Proteome of distal versus proximal colonic epithelium in healthy mice (rows 1–345 of 691)

Epithelial tissue was taken from the proximal and distal colon of healthy mice, and proteins were measured by label-free mass spectrometry. Protein was extracted from the pellet left after metabolites and lipids had been removed from the same biopsy. The proximal colon receives contents from the caecum and absorbs more of the fluid and fermentation products, while the distal colon stores and compacts stool and carries a thicker mucus layer.

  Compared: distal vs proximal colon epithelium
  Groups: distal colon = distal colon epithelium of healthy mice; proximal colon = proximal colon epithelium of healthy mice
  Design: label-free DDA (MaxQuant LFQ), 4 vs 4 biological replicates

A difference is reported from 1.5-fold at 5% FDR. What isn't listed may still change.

Of 3979 proteins tested, 292 were higher and 399 lower in “distal colon” than in “proximal colon”.

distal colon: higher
  Gamma-glutamyl hydrolase (Ggh)  38x, 4/4 agree, q=3e-09
  Cytosolic 10-formyltetrahydrofolate dehydrogenase (Aldh1l1)  22x, 4/4 agree, q=1e-06
  Beta-hexosaminidase subunit beta (Hexb)  16x, 4/4 agree, q=8e-07
  Glycerol kinase (Gk)  15x, 3/3 agree, q=5e-05
  Alcohol dehydrogenase 1 (Adh1)  14x, 4/4 agree, q=1e-07
  Chloride intracellular channel protein 6 (Clic6)  11x, 4/4 agree, q=3e-06
  Protein S100-A14 (S100a14)  9x, 4/4 agree, q=2e-06
  Pyruvate carboxylase, mitochondrial (Pc)  8.3x, 4/4 agree, q=1e-05
  Thrombospondin-4 (Thbs4)  6x, 4/4 agree, q=0.003
  Interleukin-1 receptor antagonist protein (Il1rn)  5.6x, 4/4 agree, q=1e-06
  Serum amyloid A-1 protein (Saa1)  5.6x, 4/4 agree, q=2e-06
  Cysteine sulfinic acid decarboxylase (Csad)  4.8x, 4/4 agree, q=3e-06
  Phospholipase B-like 1 (Plbd1)  4.2x, 4/4 agree, q=3e-06
  Calcium-activated chloride channel regulator 1 (Clca1)  4.1x, 4/4 agree, q=1e-05
  Protein S100-A16 (S100a16)  3.6x, 4/4 agree, q=3e-05
  Chymotrypsin-like elastase family member 1 (Cela1)  3.6x, 2/2 agree, q=0.0004
  Annexin A3 (Anxa3)  3.6x, 4/4 agree, q=7e-07
  Threonine synthase-like 2 (Thnsl2)  3.6x, 4/4 agree, q=4e-05
  Acyl-coenzyme A synthetase ACSM3, mitochondrial (Acsm3)  3.5x, 4/4 agree, q=5e-05
  Integrin beta-3 (Itgb3)  3.5x, 4/4 agree, q=6e-05
  Zymogen granule membrane protein 16 (Zg16)  3.5x, 4/4 agree, q=8e-06
  Creatine kinase U-type, mitochondrial (Ckmt1)  3.4x, 4/4 agree, q=5e-06
  Beta-hexosaminidase subunit alpha (Hexa)  3.3x, 4/4 agree, q=2e-05
  Interleukin-18 (Il18)  3.1x, 3/3 agree, q=0.0003
  Glutamine synthetase (Glul)  3.1x, 4/4 agree, q=3e-06
  4-aminobutyrate aminotransferase, mitochondrial (Abat)  3x, 4/4 agree, q=9e-06
  Aromatic-L-amino-acid decarboxylase (Ddc)  2.9x, 4/4 agree, q=3e-05
  Carbonic anhydrase 4 (Ca4)  2.8x, 4/4 agree, q=8e-06
  Four and a half LIM domains protein 1 (Fhl1)  2.8x, 4/4 agree, q=1e-06
  Hyaluronan and proteoglycan link protein 1 (Hapln1)  2.8x, 3/3 agree, q=0.002
  Heat shock protein beta-7 (Hspb7)  2.8x, 4/4 agree, q=1e-05
  Indolethylamine N-methyltransferase (Inmt)  2.7x, 4/4 agree, q=0.001
  Beta-mannosidase (Manba)  2.7x, 4/4 agree, q=3e-05
  NPC intracellular cholesterol transporter 2 (Npc2)  2.6x, 4/4 agree, q=2e-05
  Diamine oxidase [copper-containing] (Aoc1)  2.6x, 4/4 agree, q=0.0002
  Alpha-crystallin B chain (Cryab)  2.6x, 4/4 agree, q=1e-05
  SUN domain-containing protein 2 (Sun2)  2.6x, 4/4 agree, q=0.006
  ATP-citrate synthase (Acly)  2.6x, 4/4 agree, q=4e-06
  Peroxiredoxin-6 (Prdx6)  2.6x, 4/4 agree, q=0.0003
  Inter-alpha-trypsin inhibitor heavy chain H5 (Itih5)  2.5x, 4/4 agree, q=9e-06
  EGF-containing fibulin-like extracellular matrix protein 1 (Efemp1)  2.5x, 4/4 agree, q=4e-06
  Microfibrillar-associated protein 5 (Mfap5)  2.5x, 4/4 agree, q=9e-06
  Calcineurin B homologous protein 2 (Chp2)  2.5x, 3/3 agree, q=0.0002
  Dimethylaniline monooxygenase [N-oxide-forming] 2 (Fmo2)  2.5x, 4/4 agree, q=0.0001
  Trefoil factor 3 (Tff3)  2.5x, 4/4 agree, q=9e-06
  CD9 antigen (Cd9)  2.4x, 4/4 agree, q=4e-05
  Epididymis-specific alpha-mannosidase (Man2b2)  2.4x, 4/4 agree, q=9e-05
  Protein S100-A6 (S100a6)  2.4x, 4/4 agree, q=3e-06
  Proteolipid protein 2 (Plp2)  2.4x, 2/2 agree, q=0.0004
  Inorganic pyrophosphatase (Ppa1)  2.3x, 4/4 agree, q=3e-06
  Sorbin and SH3 domain-containing protein 1 (Sorbs1)  2.3x, 4/4 agree, q=9e-06
  Prostacyclin synthase (Ptgis)  2.3x, 4/4 agree, q=9e-05
  Cathepsin S (Ctss)  2.3x, 4/4 agree, q=9e-06
  Large ribosomal subunit protein uL4 (Rpl4)  2.3x, 4/4 agree, q=5e-05
  Synemin (Synm)  2.2x, 4/4 agree, q=3e-05
  Chloride intracellular channel protein 5 (Clic5)  2.2x, 4/4 agree, q=2e-05
  Gamma-interferon-inducible lysosomal thiol reductase (Ifi30)  2.2x, 4/4 agree, q=9e-06
  Fibulin-5 (Fbln5)  2.1x, 4/4 agree, q=1e-05
  Acetyl-coenzyme A synthetase, cytoplasmic (Acss2)  2.1x, 4/4 agree, q=2e-05
  Kynurenine--oxoglutarate transaminase 1 (Kyat1)  2.1x, 4/4 agree, q=3e-05
  Lipoma-preferred partner homolog (Lpp)  2.1x, 4/4 agree, q=4e-06
  Ganglioside GM2 activator (Gm2a)  2.1x, 4/4 agree, q=6e-05
  NAD(P) transhydrogenase, mitochondrial (Nnt)  2.1x, 4/4 agree, q=0.003
  Complement decay-accelerating factor, GPI-anchored (Cd55)  2.1x, 4/4 agree, q=0.0001
  DnaJ homolog subfamily B member 5 (Dnajb5)  2.1x, 4/4 agree, q=0.0003
  Musculoskeletal embryonic nuclear protein 1 (Mustn1)  2.1x, 4/4 agree, q=3e-05
  Electrogenic aspartate/glutamate antiporter SLC25A12, mitochondrial (Slc25a12)  2.1x, 4/4 agree, q=0.0005
  Carboxypeptidase Q (Cpq)  2.1x, 4/4 agree, q=5e-05
  Large ribosomal subunit protein eL15 (Rpl15)  2x, 4/4 agree, q=0.002
  Fibulin-1 (Fbln1)  2x, 4/4 agree, q=5e-05
  Periostin (Postn)  2x, 4/4 agree, q=1e-05
  Phosphoglucomutase-like protein 5 (Pgm5)  2x, 4/4 agree, q=1e-05
  Microfibril-associated glycoprotein 4 (Mfap4)  2x, 4/4 agree, q=0.0006
  Pigment epithelium-derived factor (Serpinf1)  2x, 3/3 agree, q=0.004
  Fibulin-2 (Fbln2)  2x, 4/4 agree, q=7e-05
  Protein mono-ADP-ribosyltransferase PARP3 (Parp3)  2x, 4/4 agree, q=0.0001
  Caveolin-1 (Cav1)  2x, 4/4 agree, q=0.0002
  Large ribosomal subunit protein eL20 (Rpl18a)  2x, 4/4 agree, q=0.001
  Cysteine and glycine-rich protein 1 (Csrp1)  2x, 4/4 agree, q=5e-06
  Type 2 lactosamine alpha-2,3-sialyltransferase (St3gal6)  2x, 2/2 agree, q=0.002
  Aldehyde dehydrogenase, mitochondrial (Aldh2)  2x, 4/4 agree, q=7e-06
  5'(3')-deoxyribonucleotidase, cytosolic type (Nt5c)  2x, 4/4 agree, q=2e-05
  Glutathione S-transferase LANCL1 (Lancl1)  2x, 4/4 agree, q=9e-05
  Alpha-parvin (Parva)  2x, 4/4 agree, q=1e-05
  Echinoderm microtubule-associated protein-like 2 (Eml2)  2x, 4/4 agree, q=5e-05
  Aldo-keto reductase family 1 member B1 (Akr1b1)  2x, 4/4 agree, q=8e-06
  Fermitin family homolog 2 (Fermt2)  1.9x, 4/4 agree, q=2e-05
  Integrin alpha-5 (Itga5)  1.9x, 4/4 agree, q=8e-05
  Large ribosomal subunit protein mL50 (Mrpl50)  1.9x, 2/2 agree, q=0.02
  Protein kinase C beta type (Prkcb)  1.9x, 4/4 agree, q=7e-05
  Inositol 1,4,5-trisphosphate-gated calcium channel ITPR1 (Itpr1)  1.9x, 4/4 agree, q=0.006
  Sulfhydryl oxidase 1 (Qsox1)  1.9x, 4/4 agree, q=0.0007
  Protein NDRG2 (Ndrg2)  1.9x, 4/4 agree, q=2e-05
  Extracellular superoxide dismutase [Cu-Zn] (Sod3)  1.9x, 4/4 agree, q=0.0001
  Claudin-7 (Cldn7)  1.9x, 4/4 agree, q=0.001
  Intermembrane lipid transfer protein VPS13C (Vps13c)  1.9x, 4/4 agree, q=0.007
  Monocyte differentiation antigen CD14 (Cd14)  1.9x, 4/4 agree, q=0.005
  Dipeptidyl peptidase 4 (Dpp4)  1.9x, 4/4 agree, q=0.002
  Myoferlin (Myof)  1.9x, 4/4 agree, q=5e-05
  Choline transporter-like protein 1 (Slc44a1)  1.9x, 4/4 agree, q=0.0003
  Enoyl-[acyl-carrier-protein] reductase, mitochondrial (Mecr)  1.9x, 4/4 agree, q=2e-05
  Annexin A1 (Anxa1)  1.9x, 4/4 agree, q=2e-05
  Ecto-ADP-ribosyltransferase 3 (Art3)  1.9x, 4/4 agree, q=0.0004
  Fibronectin (Fn1)  1.9x, 4/4 agree, q=0.0002
  Protein unc-45 homolog A (Unc45a)  1.9x, 4/4 agree, q=8e-05

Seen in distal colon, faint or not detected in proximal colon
  Mucosal pentraxin (Mptx1)  4/4 replicates
  Insulin-like peptide INSL5 (Insl5)  4/4 replicates
  Potassium-transporting ATPase alpha chain 2 (Atp12a)  4/4 replicates
  Peptide YY (Pyy)  4/4 replicates
  Large ribosomal subunit protein eL42 (Rpl36a)  4/4 replicates
  Serine protease inhibitor Kazal-type 1 (Spink1)  4/4 replicates
  Cathepsin E (Ctse)  4/4 replicates
  Aldehyde dehydrogenase, dimeric NADP-preferring (Aldh3a1)  4/4 replicates
  NLR family member X1 (Nlrx1)  4/4 replicates
  Serine/threonine-protein phosphatase 2A 65 kDa regulatory subunit A beta isoform (Ppp2r1b)  4/4 replicates
  Sodium-coupled monocarboxylate transporter 1 (Slc5a8)  4/4 replicates
  Calpain-13 (Capn13)  4/4 replicates
  Collagen alpha-1(XXVIII) chain (Col28a1)  4/4 replicates
  Protein S100-A9 (S100a9)  4/4 replicates
  F-box only protein 50 (Nccrp1)  4/4 replicates
  Retinoic acid-induced protein 3 (Gprc5a)  4/4 replicates
  Probable rRNA-processing protein EBP2 (Ebna1bp2)  4/4 replicates
  Annexin A8 (Anxa8)  4/4 replicates
  Ubiquinol-cytochrome-c reductase complex assembly factor 3 (Uqcc3)  4/4 replicates
  Solute carrier family 15 member 1 (Slc15a1)  4/4 replicates
  Parvalbumin alpha (Pvalb)  4/4 replicates
  NXPE family member 4 (Nxpe4)  4/4 replicates
  4-hydroxy-2-oxoglutarate aldolase, mitochondrial (Hoga1)  4/4 replicates
  Neuropilin-2 (Nrp2)  4/4 replicates
  Mitochondrial import inner membrane translocase subunit Tim23 (Timm23)  4/4 replicates
  Matrilin-4 (Matn4)  4/4 replicates
  Lysyl oxidase homolog 2 (Loxl2)  4/4 replicates
  Creatine kinase S-type, mitochondrial (Ckmt2)  4/4 replicates
  Carotenoid-cleaving dioxygenase, mitochondrial (Bco2)  4/4 replicates
  ER membrane protein complex subunit 5 (Mmgt1)  4/4 replicates
  Gamma-glutamylcyclotransferase (Ggct)  4/4 replicates
  CWF19-like protein 1 (Cwf19l1)  4/4 replicates
  Alpha-catulin (Ctnnal1)  4/4 replicates
  N-acylglucosamine 2-epimerase (Renbp)  4/4 replicates
  MIF4G domain-containing protein (Mif4gd)  4/4 replicates
  Diphthine methyl ester synthase (Dph5)  4/4 replicates
  F-actin-uncapping protein LRRC16A (Carmil1)  4/4 replicates
  Multimerin-1 (Mmrn1)  4/4 replicates
  ADAMTS-like protein 4 (Adamtsl4)  4/4 replicates
  Leucine-rich repeat and calponin homology domain-containing protein 1 (Lrch1)  4/4 replicates
  GATOR2 complex protein MIOS (Mios)  4/4 replicates

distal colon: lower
  Hydroxymethylglutaryl-CoA synthase, mitochondrial (Hmgcs2)  73x, 4/4 agree, q=3e-07
  Liver carboxylesterase 1 (Ces1)  59x, 4/4 agree, q=3e-07
  Beta-1,3-galactosyl-O-glycosyl-glycoprotein beta-1,6-N-acetylglucosaminyltransferase 3 (Gcnt3)  21x, 4/4 agree, q=1e-05
  GRIP and coiled-coil domain-containing protein 2 (Gcc2)  20x, 4/4 agree, q=5e-05
  Transport and Golgi organization protein 1 homolog (Mia3)  15x, 4/4 agree, q=2e-06
  Fatty acid-binding protein, intestinal (Fabp2)  9.5x, 4/4 agree, q=8e-07
  Cytochrome P450 2C55 (Cyp2c55)  9.3x, 4/4 agree, q=2e-05
  ATP-binding cassette sub-family C member 3 (Abcc3)  8.1x, 4/4 agree, q=8e-06
  Protein transport protein Sec16A (Sec16a)  8.1x, 4/4 agree, q=1e-05
  Insulin-like growth factor 2 mRNA-binding protein 2 (Igf2bp2)  8x, 4/4 agree, q=3e-06
  15-hydroxyprostaglandin dehydrogenase [NAD(+)] (Hpgd)  6.5x, 4/4 agree, q=9e-06
  Thiol S-methyltransferase TMT1B (Tmt1b)  5.9x, 4/4 agree, q=3e-06
  Leucine zipper protein 1 (Luzp1)  5.9x, 4/4 agree, q=2e-05
  Beta-1,4 N-acetylgalactosaminyltransferase 2 (B4galnt2)  5.8x, 4/4 agree, q=3e-06
  3-mercaptopyruvate sulfurtransferase (Mpst)  5.8x, 4/4 agree, q=1e-06
  Golgi-associated PDZ and coiled-coil motif-containing protein (Gopc)  5.6x, 4/4 agree, q=1e-05
  Galactoside alpha-(1,2)-fucosyltransferase 2 (Fut2)  5.6x, 2/2 agree, q=4e-05
  Carbonic anhydrase 1 (Ca1)  5.1x, 4/4 agree, q=4e-07
  N-acetylgalactosaminyltransferase 7 (Galnt7)  4.9x, 4/4 agree, q=0.0002
  Arfaptin-2 (Arfip2)  4.4x, 4/4 agree, q=2e-05
  Synapse-associated protein 1 (Syap1)  4.2x, 4/4 agree, q=9e-06
  3 beta-hydroxysteroid dehydrogenase/Delta 5-->4-isomerase type 3 (Hsd3b3/Hsd3b2/Hsd3b6)  4.2x, 3/3 agree, q=0.0004
  Alanine aminotransferase 1 (Gpt)  4x, 4/4 agree, q=1e-05
  Bifunctional 3'-phosphoadenosine 5'-phosphosulfate synthase 2 (Papss2)  4x, 4/4 agree, q=5e-05
  Peptidyl-prolyl cis-trans isomerase FKBP5 (Fkbp5)  4x, 4/4 agree, q=4e-06
  A-kinase anchor protein 9 (Akap9)  3.9x, 4/4 agree, q=0.0002
  Golgin subfamily A member 3 (Golga3)  3.9x, 4/4 agree, q=0.0002
  Golgin subfamily A member 4 (Golga4)  3.8x, 4/4 agree, q=1e-05
  UDP-glucose 6-dehydrogenase (Ugdh)  3.8x, 4/4 agree, q=7e-07
  Thioredoxin domain-containing protein 5 (Txndc5)  3.6x, 4/4 agree, q=0.0001
  Golgin subfamily A member 2 (Golga2)  3.6x, 4/4 agree, q=2e-05
  Cystathionine beta-synthase (Cbs)  3.6x, 4/4 agree, q=1e-05
  Anterior gradient protein 2 homolog (Agr2)  3.5x, 4/4 agree, q=0.0002
  Beta-1,3-galactosyltransferase 5 (B3galt5)  3.3x, 4/4 agree, q=7e-05
  Medium-chain acyl-CoA ligase ACSF2, mitochondrial (Acsf2)  3.3x, 4/4 agree, q=2e-06
  Scavenger receptor cysteine-rich domain-containing protein DMBT1 (Dmbt1)  3.3x, 4/4 agree, q=2e-05
  Integrin alpha-2 (Itga2)  3.3x, 4/4 agree, q=6e-05
  Huntingtin-interacting protein 1-related protein (Hip1r)  3.3x, 4/4 agree, q=3e-05
  Carboxylesterase 1F (Ces1f)  3.2x, 4/4 agree, q=4e-06
  Caspase-6 (Casp6)  3.2x, 4/4 agree, q=1e-05
  CAP-Gly domain-containing linker protein 2 (Clip2)  3.2x, 4/4 agree, q=9e-06
  Mitotic interactor and substrate of PLK1 (Misp)  3.2x, 4/4 agree, q=1e-06
  Ester hydrolase C11orf54 homolog (Q91V76)  3.2x, 4/4 agree, q=7e-07
  N(G),N(G)-dimethylarginine dimethylaminohydrolase 1 (Ddah1)  3.1x, 4/4 agree, q=6e-05
  MAPK regulated corepressor interacting protein 2 (Mcrip2)  3x, 2/2 agree, q=0.0004
  HIG1 domain family member 1A, mitochondrial (Higd1a)  3x, 3/3 agree, q=0.0004
  Aldehyde dehydrogenase 1A1 (Aldh1a1)  3x, 4/4 agree, q=7e-07
  SEC23-interacting protein (Sec23ip)  2.9x, 4/4 agree, q=9e-05
  Kelch repeat and BTB domain-containing protein 11 (Kbtbd11)  2.9x, 4/4 agree, q=0.0003
  Thymosin beta-10 (Tmsb10)  2.8x, 4/4 agree, q=0.0002
  Cytochrome P450 2C37 (Cyp2c37)  2.8x, 4/4 agree, q=0.0001
  Sulfotransferase 1 family member D1 (Sult1d1)  2.7x, 4/4 agree, q=8e-05
  Cordon-bleu protein-like 1 (Cobll1)  2.6x, 4/4 agree, q=0.0008
  Keratin, type I cytoskeletal 20 (Krt20)  2.6x, 4/4 agree, q=8e-07
  La-related protein 4B (Larp4b)  2.6x, 3/3 agree, q=0.0002
  Protein PALS2 (Pals2)  2.6x, 4/4 agree, q=0.002
  Glial fibrillary acidic protein (Gfap)  2.6x, 4/4 agree, q=2e-06
  Myosin phosphatase Rho-interacting protein (Mprip)  2.5x, 4/4 agree, q=2e-05
  Leucine-rich repeat-containing protein 59 (Lrrc59)  2.5x, 4/4 agree, q=8e-06
  StAR-related lipid transfer protein 5 (Stard5)  2.5x, 4/4 agree, q=2e-05
  Ladinin-1 (Lad1)  2.5x, 4/4 agree, q=4e-06
  Aminomethyltransferase, mitochondrial (Amt)  2.5x, 4/4 agree, q=0.0002
  Cyclin-dependent kinase inhibitor 1B (Cdkn1b)  2.4x, 4/4 agree, q=0.0002
  Syntenin-2 (Sdcbp2)  2.4x, 4/4 agree, q=4e-05
  Ribosome-binding protein 1 (Rrbp1)  2.4x, 4/4 agree, q=8e-06
  Calmin (Clmn)  2.4x, 4/4 agree, q=4e-05
  Mast/stem cell growth factor receptor Kit (Kit)  2.4x, 2/2 agree, q=0.003
  Pyrethroid hydrolase Ces2e (Ces2e)  2.4x, 4/4 agree, q=4e-05
  Phosphatidylinositol 5-phosphate 4-kinase type-2 gamma (Pip4k2c)  2.4x, 4/4 agree, q=4e-05
  Breast carcinoma-amplified sequence 1 homolog (Bcas1)  2.4x, 4/4 agree, q=0.001
  Pyridoxal-dependent decarboxylase domain-containing protein 1 (Pdxdc1)  2.4x, 4/4 agree, q=9e-05
  CD44 antigen (Cd44)  2.4x, 4/4 agree, q=0.0003
  Carboxylesterase 1D (Ces1d)  2.4x, 4/4 agree, q=7e-05
  Tumor protein D52 (Tpd52)  2.4x, 4/4 agree, q=3e-05
  Calcineurin B homologous protein 1 (Chp1)  2.3x, 4/4 agree, q=3e-05
  RNA-binding protein 10 (Rbm10)  2.3x, 4/4 agree, q=0.001
  Src substrate cortactin (Cttn)  2.3x, 4/4 agree, q=3e-06
  BSD domain-containing protein 1 (Bsdc1)  2.3x, 4/4 agree, q=6e-05
  Golgi SNAP receptor complex member 1 (Gosr1)  2.2x, 4/4 agree, q=0.0001
  AMP deaminase 3 (Ampd3)  2.2x, 4/4 agree, q=0.0001
  Chromogranin-A (Chga)  2.2x, 4/4 agree, q=0.0006
  Cytospin-A (Specc1l)  2.2x, 4/4 agree, q=0.0002
  Riboflavin kinase (Rfk)  2.2x, 4/4 agree, q=2e-05
  Cytospin-B (Specc1)  2.2x, 4/4 agree, q=0.0001
  Protein FAM162A (Fam162a)  2.2x, 4/4 agree, q=8e-05
  Dipeptidase 1 (Dpep1)  2.2x, 4/4 agree, q=3e-05
  tRNA (guanine(27)-N(2))-dimethyltransferase (Trmt1l)  2.2x, 3/3 agree, q=0.0006
  Ornithine transcarbamylase, mitochondrial (Otc)  2.2x, 4/4 agree, q=2e-05
  Glutathione S-transferase kappa 1 (Gstk1)  2.2x, 4/4 agree, q=0.0001
  Collagen alpha-4(VI) chain (Col6a4)  2.2x, 4/4 agree, q=0.0002
  Cytidine deaminase (Cda)  2.2x, 4/4 agree, q=8e-05
  Calpastatin (Cast)  2.2x, 4/4 agree, q=1e-05
  Cingulin (Cgn)  2.2x, 4/4 agree, q=1e-05
  Selenoprotein M (Selenom)  2.2x, 4/4 agree, q=4e-05
  Cyclin-G-associated kinase (Gak)  2.2x, 4/4 agree, q=0.0001
  Thymosin beta-4 (Tmsb4x)  2.2x, 4/4 agree, q=0.0001
  Sickle tail protein (Skt)  2.2x, 4/4 agree, q=6e-05
  Beta-1,4-mannosyl-glycoprotein 4-beta-N-acetylglucosaminyltransferase (Mgat3)  2.1x, 2/2 agree, q=0.004
  Epidermal growth factor receptor kinase substrate 8-like protein 2 (Eps8l2)  2.1x, 4/4 agree, q=1e-05
  Dual E2 ubiquitin-conjugating enzyme/E3 ubiquitin-protein ligase BIRC6 (Birc6)  2.1x, 4/4 agree, q=0.001
  Brefeldin A-inhibited guanine nucleotide-exchange protein 1 (Arfgef1)  2.1x, 4/4 agree, q=0.01
  Serine protease 30 (Prss30)  2.1x, 2/2 agree, q=0.003
  Optineurin (Optn)  2.1x, 2/2 agree, q=0.006
  Caspase-3 (Casp3)  2.1x, 4/4 agree, q=8e-05
  Charged multivesicular body protein 4c (Chmp4c)  2.1x, 3/3 agree, q=0.0006
  Vigilin (Hdlbp)  2x, 4/4 agree, q=1e-05

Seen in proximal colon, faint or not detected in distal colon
  Arginase-2, mitochondrial (Arg2)  4/4 replicates
  Neurotensin/neuromedin N (Nts)  4/4 replicates
  Protein FAM3B (Fam3b)  4/4 replicates
  Polypeptide N-acetylgalactosaminyltransferase 6 (Galnt6)  4/4 replicates
  Polypeptide N-acetylgalactosaminyltransferase 5 (Galnt5)  4/4 replicates
  UDP-glucuronosyltransferase 1A1 (Ugt1a1)  4/4 replicates
  Glycoprotein-N-acetylgalactosamine 3-beta-galactosyltransferase 1 (C1galt1)  4/4 replicates
  Cellular retinoic acid-binding protein 1 (Crabp1)  4/4 replicates
  Homeobox protein CDX-2 (Cdx2)  4/4 replicates
  Golgin subfamily A member 5 (Golga5)  4/4 replicates
  Gasdermin-E (Gsdme)  4/4 replicates
  Polypeptide N-acetylgalactosaminyltransferase 12 (Galnt12)  4/4 replicates
  Endosome/lysosome-associated apoptosis and autophagy regulator 1 (Elapor1)  4/4 replicates
  Rap1 GTPase-activating protein 1 (Rap1gap)  4/4 replicates
  PDZ and LIM domain protein 2 (Pdlim2)  4/4 replicates
  C1GALT1-specific chaperone 1 (C1galt1c1)  4/4 replicates
  Beta-1,4 N-acetylgalactosaminyltransferase 1 (B4galnt1)  4/4 replicates
  Prenylated Rab acceptor protein 1 (Rabac1)  4/4 replicates
  Protein archease (Zbtb8os)  4/4 replicates
  Pyrroline-5-carboxylate reductase 1, mitochondrial (Pycr1)  4/4 replicates
  Uridine-cytidine kinase 1 (Uck1)  4/4 replicates
  Polypeptide N-acetylgalactosaminyltransferase 3 (Galnt3)  4/4 replicates
  H-2 class I histocompatibility antigen, TLA(B) alpha chain (H2-T3)  4/4 replicates
  Cell growth regulator with EF hand domain protein 1 (Cgref1)  4/4 replicates
  UDP-glucuronosyltransferase 1A6 (Ugt1a6)  4/4 replicates
  Anion exchange protein 2 (Slc4a2)  4/4 replicates
  Protein FAM177A1 (Fam177a1)  4/4 replicates
  Small ribosomal subunit protein uS14m (Mrps14)  4/4 replicates
  Arf-GAP domain and FG repeat-containing protein 1 (Agfg1)  4/4 replicates
  Secretory carrier-associated membrane protein 2 (Scamp2)  4/4 replicates
  Tumor protein D53 (Tpd52l1)  4/4 replicates
  Polypeptide N-acetylgalactosaminyltransferase 10 (Galnt10)  4/4 replicates
  Transmembrane protein 263 (Tmem263)  4/4 replicates
  A-kinase anchor protein 1, mitochondrial (Akap1)  4/4 replicates
  Alanine aminotransferase 2 (Gpt2)  4/4 replicates
  E3 ubiquitin-protein ligase RBBP6 (Rbbp6)  4/4 replicates
  Golgin subfamily A member 1 (Golga1)  4/4 replicates
  Kinesin light chain 2 (Klc2)  4/4 replicates
  Regenerating islet-derived protein 3-beta (Reg3b)  4/4 replicates
  RAB6-interacting golgin (Gorab)  4/4 replicates
  Serine/threonine-protein kinase/endoribonuclease IRE2 (Ern2)  4/4 replicates
  Monoacylglycerol lipase ABHD6 (Abhd6)  4/4 replicates
  TOM1-like protein 1 (Tom1l1)  4/4 replicates
  ADAM DEC1 (Adamdec1)  4/4 replicates
  3-ketoacyl-CoA thiolase B, peroxisomal (Acaa1b)  4/4 replicates
  Phosphoethanolamine/phosphocholine phosphatase (Phospho1)  4/4 replicates
  Cytochrome c oxidase assembly factor 6 homolog (Coa6)  4/4 replicates
  Protein ITPRID2 (Itprid2)  4/4 replicates
  Protein Hook homolog 2 (Hook2)  4/4 replicates
  Neutral cholesterol ester hydrolase 1 (Nceh1)  4/4 replicates
  Specifically androgen-regulated gene protein (Sarg)  4/4 replicates
  GRIP and coiled-coil domain-containing protein 1 (Gcc1)  4/4 replicates
  Interferon alpha-inducible protein 27-like protein 2B (Ifi27l2b)  4/4 replicates
  RNA-binding protein 42 (Rbm42)  4/4 replicates
  Golgi integral membrane protein 4 (Golim4)  4/4 replicates
  Serine/threonine-protein kinase Sgk2 (Sgk2)  4/4 replicates
  BAR/IMD domain-containing adapter protein 2-like 2 (Baiap2l2)  4/4 replicates
  Secretogranin-3 (Scg3)  4/4 replicates
  Regenerating islet-derived protein 3-gamma (Reg3g)  4/4 replicates
  Carbonic anhydrase 12 (Ca12)  4/4 replicates
  Protein YIPF6 (Yipf6)  4/4 replicates
  Ankyrin repeat domain-containing protein 17 (Ankrd17)  4/4 replicates
  Synergin gamma (Synrg)  4/4 replicates
  Cytochrome c oxidase assembly protein COX19 (Cox19)  4/4 replicates
  Ankycorbin (Rai14)  4/4 replicates
  Fatty-acid amide hydrolase 1 (Faah)  4/4 replicates
  Transmembrane 9 superfamily member 1 (Tm9sf1)  4/4 replicates
  Cell adhesion molecule 3 (Cadm3)  4/4 replicates
  Bcl2-associated agonist of cell death (Bad)  4/4 replicates
  Coiled-coil domain-containing protein 186 (Ccdc186)  4/4 replicates
  High mobility group protein HMGI-C (Hmga2)  4/4 replicates
  Ubiquitin carboxyl-terminal hydrolase 16 (Usp16)  4/4 replicates
  E3 ubiquitin-protein ligase ZNF598 (Znf598)  4/4 replicates
  28S rRNA (cytosine-C(5))-methyltransferase (Nop2)  4/4 replicates
  Fructose-1,6-bisphosphatase 1 (Fbp1)  4/4 replicates
  Wings apart-like protein homolog (Wapl)  4/4 replicates
  Cdc42 effector protein 1 (Cdc42ep1)  4/4 replicates
  Interferon-inducible protein AIM2 (Aim2)  4/4 replicates
  RNA-binding protein 5 (Rbm5)  4/4 replicates
  ETS-related transcription factor Elf-3 (Elf3)  4/4 replicates
  Parafibromin (Cdc73)  4/4 replicates
  Phosphorylated adapter RNA export protein (Phax)  4/4 replicates
  tRNA (uracil-5-)-methyltransferase homolog A (Trmt2a)  4/4 replicates
  AN1-type zinc finger protein 2B (Zfand2b)  4/4 replicates
  Nuclear factor NF-kappa-B p100 subunit (Nfkb2)  4/4 replicates
  Receptor-type tyrosine-protein phosphatase-like N (Ptprn)  4/4 replicates
  UDP-glucuronosyltransferase 2B17 (Ugt2b17)  4/4 replicates
  Membrane-associated guanylate kinase, WW and PDZ domain-containing protein 3 (Magi3)  4/4 replicates
  E3 ubiquitin-protein ligase TRIM32 (Trim32)  4/4 replicates
  Zinc finger CCCH domain-containing protein 13 (Zc3h13)  4/4 replicates
  NLR family CARD domain-containing protein 4 (Nlrc4)  4/4 replicates
  Cytoplasmic polyadenylation element-binding protein 4 (Cpeb4)  4/4 replicates
  Zinc finger protein with KRAB and SCAN domains 3 (Zkscan3)  4/4 replicates

Several hallmarks of distal colon are higher there, including the L-cell hormones Pyy and Insl5 and the proton pump Atp12a. The proximal side is marked by Hmgcs2, Ca1, Fabp2 and Cdx2, which was not detected in distal samples, and by many mucin O-glycosylation enzymes such as Galnt5, Galnt6, Galnt12, C1galt1, Gcnt3, Fut2 and B4galnt2.